## WASHC5 – WASH complex subunit 5, Gallus gallus

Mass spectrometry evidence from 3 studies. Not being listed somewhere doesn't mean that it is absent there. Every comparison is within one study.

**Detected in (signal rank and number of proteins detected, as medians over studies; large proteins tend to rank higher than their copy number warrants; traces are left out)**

liver — #2700 of 5300 (1 study)
DT40 cells — #2500 of 4100 (1 study)
brain — #3700 of 6300 (1 study)